**BTN3A2 Butyrophilin subfamily 3 member A2, Homo sapiens**

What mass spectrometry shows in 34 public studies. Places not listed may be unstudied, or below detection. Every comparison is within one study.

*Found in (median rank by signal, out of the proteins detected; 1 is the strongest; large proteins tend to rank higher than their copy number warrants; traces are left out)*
cultured cancer cells — no. 2500 of 8300 (1 study)
T cells — no. 2100 of 5400 (1 study)
LP-1 cells — no. 3600 of 8100 (1 study)
OPM-2 cells — no. 3900 of 8100 (1 study)
CD4+ CAR-T cells — no. 3400 of 5100 (1 study)
proximal tubular epithelial cells — no. 3800 of 6400 (1 study)
MDA-MB-231 cells — no. 3900 of 6400 (1 study)
peripheral blood mononuclear cells — no. 3900 of 6500 (2 studies, 3700 to 4100)
HEL cells — no. 3700 of 5500 (1 study)
JJN-3 cells — no. 4800 of 8400 (1 study)
CD8+ CAR-T cells — no. 4400 of 6400 (1 study)
SEM cells — no. 5600 of 8100 (1 study)
NCI-H929 cells — no. 5900 of 8500 (1 study)
MDA-MB-468 cells — no. 7000 of 11000 (1 study)

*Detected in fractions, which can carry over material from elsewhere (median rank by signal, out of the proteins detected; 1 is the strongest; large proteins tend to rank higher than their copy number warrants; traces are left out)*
RPMI 8226 cells, cell surface — no. 650 of 3400 (1 study)
AMO-1 cells, cell surface — no. 650 of 3400 (1 study)
myeloma plasma cells, cell surface — no. 600 of 2000 (1 study)
TOM-1 cells, cell surface — no. 660 of 2300 (1 study)
plasma cells, cell surface — no. 1000 of 3500 (1 study)

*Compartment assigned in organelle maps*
endoplasmic reticulum membrane (UniProt gives cell membrane) — HEK293 cells

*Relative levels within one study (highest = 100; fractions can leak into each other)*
central nervous system cancer cell lines 100, biliary tract cancer cell lines 61, kidney cancer cell lines 46, stomach cancer cell lines 33, down to thyroid cancer cells 12
MDA-MB-157 cells 100, SUM149PT cells 44, HCC38 cells 40, T47D cells 39, down to CAL-51 cells 15
TOM-1 cells cell surface 100, SUP-B15 cells cell surface 86, REH cells cell surface 57, SEM cells cell surface 51, down to RS4;11 cells cell surface 7
TALL-104 cells 100, CCRF-SB cells 97, P12-ICHIKAWA cells 83, MOLT-16 cells 79, down to NALM-6 cells 15

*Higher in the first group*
human 1BR3-hTERT immortalized fibroblasts | 6 Gy irradiation (48 h) vs untreated, in PBRM1 knockout cells | 1.8x (n=2)
cultured human brain endothelial cells | interferon gamma vs untreated | quantified only in Brain IFNγ (n=3)
human Calu-3 lung adenocarcinoma cells | ancestral SARS-CoV-2 (7 days) vs UV-inactivated ancestral virus | 2.3x (n=3)
human Calu-3 lung adenocarcinoma cells | ancestral SARS-CoV-2 (7 days) vs not infected | 2.5x (n=3)
human Calu-3 lung adenocarcinoma cells | alpha variant SARS-CoV-2 (7 days) vs not infected | 2.6x (n=3)
cultured human cells | FBL knockdown vs scrambled control, 48 h | 1.4x (n=3)
cultured human cells | FBL knockdown vs scrambled control, 96 h | 1.5x (n=3)
cultured human cells | STM METTL3 inhibitor vs DMSO | 1.4x (n=4)
human HT-1080 fibrosarcoma cells | RSL3 vs vehicle (DMSO) | 1.9x (n=3)
cultured human lung endothelial cells | interferon gamma vs untreated | 9.3x (n=3)
human MDA-MB-231 breast cancer cells | palbociclib (7 days) vs DMSO, in serum-containing medium | 1.5x (n=2)
human MDA-MB-231 breast cancer cells | palbociclib (7 days) vs DMSO, serum-free medium for the last 24 h | 1.3x (n=3)
human NCI-H1944 lung adenocarcinoma cells | IFN-γ (24 h) vs no IFN-γ, both with negative control siRNA | 1.6x (n=3)
human NCI-H1944 lung adenocarcinoma cells | IFN-γ (48 h) vs no IFN-γ, both with negative control siRNA | 2x (n=3)
human NCI-H1944 lung adenocarcinoma cells | IFN-γ (24 h) vs no IFN-γ, both with PTP4A1 siRNA | 1.5x (n=3)
human NCI-H1944 lung adenocarcinoma cells | IFN-γ (48 h) vs no IFN-γ, both with PTP4A1 siRNA | 2.3x (n=3)
in vitro differentiated human SGBS adipocytes | rosiglitazone vs DMSO (8 days) | 1.8x (n=3)
human TOV-112D ovarian cancer cells treated with transfection reagent | tRNALeu(TAA) transfection vs no tRNA, both with 100 nM camptothecin | 5x (n=3)

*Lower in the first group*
primary B cells isolated from human peripheral blood and cultured | EBV infection (2 days) vs uninfected | 2.7x (n=3)
primary B cells isolated from human peripheral blood and cultured | EBV infection (4 days) vs uninfected | 3.7x (n=3)
primary B cells isolated from human peripheral blood and cultured | EBV infection (7 days) vs uninfected | 3x (n=3)
primary B cells isolated from human peripheral blood and cultured | EBV infection (14 days) vs uninfected | 2.1x (n=3)
human Hs578T breast cancer cells | CD44 siRNA knockdown vs control | 1.5x (n=3)
human induced pluripotent stem cells 201B7 vs human dermal fibroblasts HDF1388 in culture | iPSC 201B7 vs parental dermal fibroblasts | quantified only in Fibroblasts (n=3)

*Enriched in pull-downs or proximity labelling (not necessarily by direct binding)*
streptavidin pull-downs of surface proximity-biotinylated proteins from human BLM melanoma cells | anti-PD-L1 proximity biotinylation pull-down vs IgG1 isotype control | 5.3x (n=3)

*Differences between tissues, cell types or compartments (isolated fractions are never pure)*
Homo sapiens CD4+ T cells | membrane/organelle fraction vs cytosol, resting cells | 2.6x higher (n=3)